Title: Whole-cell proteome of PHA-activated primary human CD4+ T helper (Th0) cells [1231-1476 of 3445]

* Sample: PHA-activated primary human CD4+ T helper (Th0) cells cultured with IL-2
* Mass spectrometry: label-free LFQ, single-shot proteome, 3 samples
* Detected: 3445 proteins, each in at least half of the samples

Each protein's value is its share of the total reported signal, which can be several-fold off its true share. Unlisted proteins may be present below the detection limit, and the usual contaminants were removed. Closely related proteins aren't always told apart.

* ABHD10 (Palmitoyl-protein thioesterase ABHD10, mitochondrial) [Q9NUJ1] — 93 ppm
* PRPF4 (U4/U6 small nuclear ribonucleoprotein Prp4) [O43172] — 93 ppm
* RUFY1 (RUN and FYVE domain-containing protein 1) [Q96T51] — 93 ppm
* SH2D1A (SH2 domain-containing protein 1A) [O60880] — 92 ppm
* MTPN (Myotrophin) [P58546] — 92 ppm
* TMEM43 (Transmembrane protein 43) [Q9BTV4] — 92 ppm
* MECP2 (Methyl-CpG-binding protein 2) [P51608] — 92 ppm
* GSDMD (Gasdermin-D) [P57764] — 92 ppm
* BLMH (Bleomycin hydrolase) [Q13867] — 92 ppm
* DDX42 (ATP-dependent RNA helicase DDX42) [Q86XP3] — 92 ppm
* DNPH1 (5-hydroxymethyl-dUMP N-hydrolase) [O43598] — 91 ppm
* IMPA1 (Inositol monophosphatase 1) [P29218] — 91 ppm
* IARS2 (Isoleucine--tRNA ligase, mitochondrial) [Q9NSE4] — 91 ppm
* HMOX2 (Heme oxygenase 2) [P30519] — 91 ppm
* IKZF3 (Zinc finger protein Aiolos) [Q9UKT9] — 91 ppm
* BOLA2 (BolA-like protein 2) [Q9H3K6] — 90 ppm
* RGS10 (Regulator of G-protein signaling 10) [O43665] — 90 ppm
* TXLNA (Alpha-taxilin) [P40222] — 90 ppm
* MX1 (Interferon-induced GTP-binding protein Mx1) [P20591] — 90 ppm
* SRP54 (Signal recognition particle subunit SRP54) [P61011] — 90 ppm
* DDX47 (Probable ATP-dependent RNA helicase DDX47) [Q9H0S4] — 90 ppm
* SEC24C (Protein transport protein Sec24C) [P53992] — 90 ppm
* UBE2K (Ubiquitin-conjugating enzyme E2 K) [P61086] — 90 ppm
* CD6 (T-cell differentiation antigen CD6) [P30203] — 90 ppm
* AK3 (GTP:AMP phosphotransferase AK3, mitochondrial) [Q9UIJ7] — 90 ppm
* YTHDF2 (YTH domain-containing family protein 2) [Q9Y5A9] — 90 ppm
* RFC4 (Replication factor C subunit 4) [P35249] — 90 ppm
* NSF (Vesicle-fusing ATPase) [P46459] — 90 ppm
* CZIB (CXXC motif containing zinc binding protein) [Q9NWV4] — 90 ppm
* THUMPD1 (THUMP domain-containing protein 1) [Q9NXG2] — 89 ppm
* SLTM (SAFB-like transcription modulator) [Q9NWH9] — 89 ppm
* DOK2 (Docking protein 2) [O60496] — 89 ppm
* USP9X (Ubiquitin carboxyl-terminal hydrolase 9X) [Q93008] — 89 ppm
* CHTOP (Chromatin target of PRMT1 protein) [Q9Y3Y2] — 89 ppm
* RIOX2 (Ribosomal oxygenase 2) [Q8IUF8] — 89 ppm
* ABCF2 (ATP-binding cassette sub-family F member 2) [Q9UG63] — 89 ppm
* MIPEP (Mitochondrial intermediate peptidase) [Q99797] — 89 ppm
* DYNC1LI1 (Cytoplasmic dynein 1 light intermediate chain 1) [Q9Y6G9] — 89 ppm
* SYNE3 (Nesprin-3) [Q6ZMZ3] — 89 ppm
* CSRP1 (Cysteine and glycine-rich protein 1) [P21291] — 89 ppm
* HMGN2 (Non-histone chromosomal protein HMG-17) [P05204] — 89 ppm
* EPB41 (Protein 4.1) [P11171] — 88 ppm
* MAP2K2 (Dual specificity mitogen-activated protein kinase kinase 2) [P36507] — 88 ppm
* SON (Protein SON) [P18583] — 88 ppm
* RRM2 (Ribonucleoside-diphosphate reductase subunit M2) [P31350] — 88 ppm
* HTATSF1 (17S U2 SnRNP complex component HTATSF1) [O43719] — 88 ppm
* NBEAL2 (Neurobeachin-like protein 2) [Q6ZNJ1] — 88 ppm
* ATP2B4 (Plasma membrane calcium-transporting ATPase 4) [P23634] — 88 ppm
* SPCS3 (Signal peptidase complex subunit 3) [P61009] — 88 ppm
* AGK (Acylglycerol kinase, mitochondrial) [Q53H12] — 88 ppm
* UCHL5 (Ubiquitin carboxyl-terminal hydrolase isozyme L5) [Q9Y5K5] — 88 ppm
* ILKAP (Integrin-linked kinase-associated serine/threonine phosphatase 2C) [Q9H0C8] — 88 ppm
* RAP1A (Ras-related protein Rap-1A) [P62834] — 87 ppm
* ILK (Scaffold protein ILK) [Q13418] — 87 ppm
* OGFR (Opioid growth factor receptor) [Q9NZT2] — 87 ppm
* COPZ1 (Coatomer subunit zeta-1) [P61923] — 87 ppm
* NPLOC4 (Nuclear protein localization protein 4 homolog) [Q8TAT6] — 87 ppm
* THYN1 (Thymocyte nuclear protein 1) [Q9P016] — 86 ppm
* BAG6 (Large proline-rich protein BAG6) [P46379] — 86 ppm
* GIMAP1 (GTPase IMAP family member 1) [Q8WWP7] — 86 ppm
* SRPRB (Signal recognition particle receptor subunit beta) [Q9Y5M8] — 86 ppm
* IRF4 (Interferon regulatory factor 4) [Q15306] — 86 ppm
* HMGB3 (High mobility group protein B3) [O15347] — 86 ppm
* TBC1D10C (Carabin) [Q8IV04] — 86 ppm
* SLC25A12 (Electrogenic aspartate/glutamate antiporter SLC25A12, mitochondrial) [O75746] — 86 ppm
* UNC13D (Protein unc-13 homolog D) [Q70J99] — 86 ppm
* RFC5 (Replication factor C subunit 5) [P40937] — 86 ppm
* SATB1 (DNA-binding protein SATB1) [Q01826] — 86 ppm
* BAG2 (BAG family molecular chaperone regulator 2) [O95816] — 86 ppm
* SNX2 (Sorting nexin-2) [O60749] — 86 ppm
* PRKCQ (Protein kinase C theta type) [Q04759] — 85 ppm
* CARHSP1 (Calcium-regulated heat-stable protein 1) [Q9Y2V2] — 85 ppm
* SLC2A3/SLC2A14 (Solute carrier family 2, facilitated glucose transporter member 3) [P11169] — 85 ppm
* NUP62 (Nuclear pore glycoprotein p62) [P37198] — 85 ppm
* USP15 (Ubiquitin carboxyl-terminal hydrolase 15) [Q9Y4E8] — 85 ppm
* MRE11 (Double-strand break repair protein MRE11) [P49959] — 85 ppm
* FKBP11 (Peptidyl-prolyl cis-trans isomerase FKBP11) [Q9NYL4] — 85 ppm
* PIP4K2A (Phosphatidylinositol 5-phosphate 4-kinase type-2 alpha) [P48426] — 85 ppm
* LYAR (Cell growth-regulating nucleolar protein) [Q9NX58] — 85 ppm
* FLOT1 (Flotillin-1) [O75955] — 84 ppm
* UBE2L6 (Ubiquitin/ISG15-conjugating enzyme E2 L6) [O14933] — 84 ppm
* HPCAL1 (Hippocalcin-like protein 1) [P37235] — 84 ppm
* VAV1 (Proto-oncogene vav) [P15498] — 84 ppm
* GRHPR (Glyoxylate reductase/hydroxypyruvate reductase) [Q9UBQ7] — 84 ppm
* CASP1 (Caspase-1) [P29466] — 84 ppm
* DNAJB11 (DnaJ homolog subfamily B member 11) [Q9UBS4] — 84 ppm
* SCAMP3 (Secretory carrier-associated membrane protein 3) [O14828] — 83 ppm
* IK (Protein Red) [Q13123] — 83 ppm
* IMPDH1 (Inosine-5'-monophosphate dehydrogenase 1) [P20839] — 83 ppm
* LRBA (Lipopolysaccharide-responsive and beige-like anchor protein) [P50851] — 83 ppm
* TMEM33 (Transmembrane protein 33) [P57088] — 83 ppm
* HBS1L (HBS1-like protein) [Q9Y450] — 83 ppm
* RPRD1B (Regulation of nuclear pre-mRNA domain-containing protein 1B) [Q9NQG5] — 83 ppm
* FAH (Fumarylacetoacetase) [P16930] — 83 ppm
* NPC1 (NPC intracellular cholesterol transporter 1) [O15118] — 83 ppm
* UMPS (Uridine 5'-monophosphate synthase) [P11172] — 83 ppm
* UQCRFS1/UQCRFS1P1 (Cytochrome b-c1 complex subunit Rieske, mitochondrial) [P47985] — 83 ppm
* PDCD11 (Protein RRP5 homolog) [Q14690] — 83 ppm
* RAB27A (Ras-related protein Rab-27A) [P51159] — 82 ppm
* SPCS1 (Signal peptidase complex subunit 1) [Q9Y6A9] — 82 ppm
* PLAA (Phospholipase A-2-activating protein) [Q9Y263] — 82 ppm
* DIS3 (Exosome complex exonuclease RRP44) [Q9Y2L1] — 82 ppm
* MYO18A (Unconventional myosin-XVIIIa) [Q92614] — 82 ppm
* ATL3 (Atlastin-3) [Q6DD88] — 82 ppm
* ENSA (Alpha-endosulfine) [O43768] — 82 ppm
* CSTF2 (Cleavage stimulation factor subunit 2) [P33240] — 82 ppm
* PIN1 (Peptidyl-prolyl cis-trans isomerase NIMA-interacting 1) [Q13526] — 82 ppm
* IKZF1 (DNA-binding protein Ikaros) [Q13422] — 82 ppm
* FUBP3 (Far upstream element-binding protein 3) [Q96I24] — 82 ppm
* PPP6C (Serine/threonine-protein phosphatase 6 catalytic subunit) [O00743] — 81 ppm
* ATP2A3 (Sarcoplasmic/endoplasmic reticulum calcium ATPase 3) [Q93084] — 81 ppm
* UFC1 (Ubiquitin-fold modifier-conjugating enzyme 1) [Q9Y3C8] — 81 ppm
* GMPPB (Mannose-1-phosphate guanylyltransferase catalytic subunit beta) [Q9Y5P6] — 81 ppm
* RAC1/RAC3 (Ras-related C3 botulinum toxin substrate 1) [P63000] — 81 ppm
* GPX1 (Glutathione peroxidase 1) [P07203] — 81 ppm
* SKIC8 (Superkiller complex protein 8) [Q9GZS3] — 81 ppm
* PPIL1 (Peptidyl-prolyl cis-trans isomerase-like 1) [Q9Y3C6] — 80 ppm
* BID (BH3-interacting domain death agonist) [P55957] — 80 ppm
* MYG1 (MYG1 exonuclease) [Q9HB07] — 80 ppm
* DDX27 (Probable ATP-dependent RNA helicase DDX27) [Q96GQ7] — 80 ppm
* TIMM9 (Mitochondrial import inner membrane translocase subunit Tim9) [Q9Y5J7] — 80 ppm
* RAD21 (Double-strand-break repair protein rad21 homolog) [O60216] — 80 ppm
* HEATR1 (HEAT repeat-containing protein 1) [Q9H583] — 80 ppm
* SLK (STE20-like serine/threonine-protein kinase) [Q9H2G2] — 80 ppm
* ARHGAP15 (Rho GTPase-activating protein 15) [Q53QZ3] — 80 ppm
* RRP12 (RRP12-like protein) [Q5JTH9] — 80 ppm
* GMIP (GEM-interacting protein) [Q9P107] — 80 ppm
* TPD52 (Tumor protein D52) [P55327] — 80 ppm
* HSD17B4 (Peroxisomal multifunctional enzyme type 2) [P51659] — 80 ppm
* METAP2 (Methionine aminopeptidase 2) [P50579] — 79 ppm
* DOCK11 (Dedicator of cytokinesis protein 11) [Q5JSL3] — 79 ppm
* EML2 (Echinoderm microtubule-associated protein-like 2) [O95834] — 79 ppm
* LSM2 (U6 snRNA-associated Sm-like protein LSm2) [Q9Y333] — 79 ppm
* KPNA3 (Importin subunit alpha-4) [O00505] — 79 ppm
* DNAJB1 (DnaJ homolog subfamily B member 1) [P25685] — 79 ppm
* NDUFA4 (Cytochrome c oxidase subunit NDUFA4) [O00483] — 79 ppm
* NDUFAB1 (Acyl carrier protein, mitochondrial) [O14561] — 79 ppm
* M6PR (Cation-dependent mannose-6-phosphate receptor) [P20645] — 79 ppm
* CD74 (HLA class II histocompatibility antigen gamma chain) [P04233] — 79 ppm
* GSTM1 (Glutathione S-transferase Mu 1) [P09488] — 78 ppm
* TRADD (Tumor necrosis factor receptor type 1-associated DEATH domain protein) [Q15628] — 78 ppm
* PEPD (Xaa-Pro dipeptidase) [P12955] — 78 ppm
* UBQLN2 (Ubiquilin-2) [Q9UHD9] — 78 ppm
* TOP2B (DNA topoisomerase 2-beta) [Q02880] — 77 ppm
* CD2AP (CD2-associated protein) [Q9Y5K6] — 77 ppm
* DRAP1 (Dr1-associated corepressor) [Q14919] — 77 ppm
* CUL4A (Cullin-4A) [Q13619] — 77 ppm
* EHD4 (EH domain-containing protein 4) [Q9H223] — 77 ppm
* POLR2H (DNA-directed RNA polymerases I, II, and III subunit RPABC3) [P52434] — 77 ppm
* NUDT1 (Oxidized purine nucleoside triphosphate hydrolase) [P36639] — 77 ppm
* GGCT (Gamma-glutamylcyclotransferase) [O75223] — 77 ppm
* RBM8A (RNA-binding protein 8A) [Q9Y5S9] — 77 ppm
* CD3G (T-cell surface glycoprotein CD3 gamma chain) [P09693] — 77 ppm
* CCAR1 (Cell division cycle and apoptosis regulator protein 1) [Q8IX12] — 77 ppm
* SUPT5H (Transcription elongation factor SPT5) [O00267] — 76 ppm
* SYNE1 (Nesprin-1) [Q8NF91] — 76 ppm
* MTAP (S-methyl-5'-thioadenosine phosphorylase) [Q13126] — 76 ppm
* STXBP2 (Syntaxin-binding protein 2) [Q15833] — 76 ppm
* RAE1 (mRNA export factor RAE1) [P78406] — 76 ppm
* CSNK2B (Casein kinase II subunit beta) [P67870] — 76 ppm
* GBP4 (Guanylate-binding protein 4) [Q96PP9] — 76 ppm
* GFM1 (Elongation factor G, mitochondrial) [Q96RP9] — 76 ppm
* GPS1 (COP9 signalosome complex subunit 1) [Q13098] — 75 ppm
* NUP214 (Nuclear pore complex protein Nup214) [P35658] — 75 ppm
* SCAMP2 (Secretory carrier-associated membrane protein 2) [O15127] — 75 ppm
* TUBG1/TUBG2 (Tubulin gamma-1 chain) [P23258] — 75 ppm
* RFC3 (Replication factor C subunit 3) [P40938] — 75 ppm
* EIF1AY (Eukaryotic translation initiation factor 1A, Y-chromosomal) [O14602] — 75 ppm
* MSH2 (DNA mismatch repair protein Msh2) [P43246] — 75 ppm
* ERI1 (3'-5' exoribonuclease 1) [Q8IV48] — 75 ppm
* SNRPF (Small nuclear ribonucleoprotein F) [P62306] — 75 ppm
* MTHFD2 (Bifunctional methylenetetrahydrofolate dehydrogenase/cyclohydrolase, mitochondrial) [P13995] — 75 ppm
* NUP133 (Nuclear pore complex protein Nup133) [Q8WUM0] — 74 ppm
* PMPCA (Mitochondrial-processing peptidase subunit alpha) [Q10713] — 74 ppm
* FAM50A (Protein FAM50A) [Q14320] — 74 ppm
* HINT2 (Adenosine 5'-monophosphoramidase HINT2) [Q9BX68] — 74 ppm
* PRMT5 (Protein arginine N-methyltransferase 5) [O14744] — 74 ppm
* PDHA1 (Pyruvate dehydrogenase E1 component subunit alpha, somatic form, mitochondrial) [P08559] — 74 ppm
* ALDH16A1 (Aldehyde dehydrogenase family 16 member A1) [Q8IZ83] — 74 ppm
* PDCL3 (Phosducin-like protein 3) [Q9H2J4] — 74 ppm
* PBDC1 (Protein PBDC1) [Q9BVG4] — 74 ppm
* MAP4K1 (Mitogen-activated protein kinase kinase kinase kinase 1) [Q92918] — 73 ppm
* CPSF7 (Cleavage and polyadenylation specificity factor subunit 7) [Q8N684] — 73 ppm
* PPIE (Peptidyl-prolyl cis-trans isomerase E) [Q9UNP9] — 73 ppm
* UBXN1 (UBX domain-containing protein 1) [Q04323] — 73 ppm
* C4B/C4A (Complement C4-B) [P0C0L5] — 73 ppm
* PDXK (Pyridoxal kinase) [O00764] — 73 ppm
* PRPF31 (U4/U6 small nuclear ribonucleoprotein Prp31) [Q8WWY3] — 73 ppm
* NELFB (Negative elongation factor B) [Q8WX92] — 73 ppm
* DHFR (Dihydrofolate reductase) [P00374] — 73 ppm
* PTK2B (Protein-tyrosine kinase 2-beta) [Q14289] — 73 ppm
* PLPBP (Pyridoxal phosphate homeostasis protein) [O94903] — 73 ppm
* LIMS1 (LIM and senescent cell antigen-like-containing domain protein 1) [P48059] — 72 ppm
* MAPK14 (Mitogen-activated protein kinase 14) [Q16539] — 72 ppm
* RBBP9 (Serine hydrolase RBBP9) [O75884] — 72 ppm
* TMX3 (Protein disulfide-isomerase TMX3) [Q96JJ7] — 72 ppm
* IDE (Insulin-degrading enzyme) [P14735] — 72 ppm
* SGTA (Small glutamine-rich tetratricopeptide repeat-containing protein alpha) [O43765] — 72 ppm
* FLOT2 (Flotillin-2) [Q14254] — 72 ppm
* POLDIP3 (Polymerase delta-interacting protein 3) [Q9BY77] — 71 ppm
* RANBP3 (Ran-binding protein 3) [Q9H6Z4] — 71 ppm
* TFAM (Transcription factor A, mitochondrial) [Q00059] — 71 ppm
* UCHL3 (Ubiquitin carboxyl-terminal hydrolase isozyme L3) [P15374] — 71 ppm
* PLRG1 (Pleiotropic regulator 1) [O43660] — 71 ppm
* SF3B5 (Splicing factor 3B subunit 5) [Q9BWJ5] — 70 ppm
* NMI (N-myc-interactor) [Q13287] — 70 ppm
* MOB1A/MOB1B (MOB kinase activator 1A) [Q9H8S9] — 70 ppm
* SLIRP (SRA stem-loop-interacting RNA-binding protein, mitochondrial) [Q9GZT3] — 70 ppm
* NIT2 (Omega-amidase NIT2) [Q9NQR4] — 70 ppm
* MYCBP (c-Myc-binding protein) [Q99417] — 70 ppm
* CLTB (Clathrin light chain B) [P09497] — 70 ppm
* CTCF (Transcriptional repressor CTCF) [P49711] — 70 ppm
* PLCG1 (1-phosphatidylinositol 4,5-bisphosphate phosphodiesterase gamma-1) [P19174] — 70 ppm
* DAD1 (Dolichyl-diphosphooligosaccharide--protein glycosyltransferase subunit DAD1) [P61803] — 70 ppm
* DNAJC7 (DnaJ homolog subfamily C member 7) [Q99615] — 70 ppm
* GRSF1 (G-rich sequence factor 1) [Q12849] — 70 ppm
* RBM17 (Splicing factor 45) [Q96I25] — 70 ppm
* ARFGAP2 (ADP-ribosylation factor GTPase-activating protein 2) [Q8N6H7] — 70 ppm
* CUL1 (Cullin-1) [Q13616] — 70 ppm
* ZRANB2 (Zinc finger Ran-binding domain-containing protein 2) [O95218] — 70 ppm
* ADK (Adenosine kinase) [P55263] — 70 ppm
* SF3B6 (Splicing factor 3B subunit 6) [Q9Y3B4] — 70 ppm
* KPNA4 (Importin subunit alpha-3) [O00629] — 70 ppm
* ARL3 (ADP-ribosylation factor-like protein 3) [P36405] — 70 ppm
* TUT7 (Terminal uridylyltransferase 7) [Q5VYS8] — 69 ppm
* ARID1A (AT-rich interactive domain-containing protein 1A) [O14497] — 69 ppm
* NAE1 (NEDD8-activating enzyme E1 regulatory subunit) [Q13564] — 69 ppm
* PPP2R2A (Serine/threonine-protein phosphatase 2A 55 kDa regulatory subunit B alpha isoform) [P63151] — 69 ppm
* UROD (Uroporphyrinogen decarboxylase) [P06132] — 69 ppm
* TIPRL (TIP41-like protein) [O75663] — 69 ppm
* NDUFA10 (NADH dehydrogenase [ubiquinone] 1 alpha subcomplex subunit 10, mitochondrial) [O95299] — 69 ppm
* XPNPEP1 (Xaa-Pro aminopeptidase 1) [Q9NQW7] — 68 ppm
* DPP7 (Dipeptidyl peptidase 2) [Q9UHL4] — 68 ppm
* GNA13 (Guanine nucleotide-binding protein subunit alpha-13) [Q14344] — 68 ppm
* METAP1 (Methionine aminopeptidase 1) [P53582] — 68 ppm
* SNX6 (Sorting nexin-6) [Q9UNH7] — 68 ppm
* CCDC88B (Coiled-coil domain-containing protein 88B) [A6NC98] — 68 ppm
* BPNT1 (3'(2'),5'-bisphosphate nucleotidase 1) [O95861] — 68 ppm
* COX17 (Cytochrome c oxidase copper chaperone) [Q14061] — 68 ppm
* PSMB7 (Proteasome subunit beta type-7) [Q99436] — 68 ppm
* PCYT1A/PCYT1B (Choline-phosphate cytidylyltransferase A) [P49585] — 68 ppm
* MMS19 (MMS19 nucleotide excision repair protein homolog) [Q96T76] — 68 ppm
* CDKN2AIP (CDKN2A-interacting protein) [Q9NXV6] — 68 ppm
* RBM12 (RNA-binding protein 12) [Q9NTZ6] — 68 ppm
* TM9SF2 (Transmembrane 9 superfamily member 2) [Q99805] — 67 ppm
* UTP20 (Small subunit processome component 20 homolog) [O75691] — 67 ppm